== CTHT_0002700 (4-hydroxyphenylpyruvate dioxygenase) in Chaetomium thermophilum ==

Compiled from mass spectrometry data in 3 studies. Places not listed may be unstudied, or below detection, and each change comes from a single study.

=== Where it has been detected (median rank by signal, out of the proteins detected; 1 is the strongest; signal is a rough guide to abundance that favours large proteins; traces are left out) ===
- cultured cells	no. 280 of 5000 (1 study)
- mycelium	no. 380 of 3700 (1 study)

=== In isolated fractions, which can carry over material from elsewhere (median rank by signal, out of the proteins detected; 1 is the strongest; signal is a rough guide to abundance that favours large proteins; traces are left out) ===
- cultured cells, high-molecular-weight SEC fractions	no. 470 of 3000 (1 study)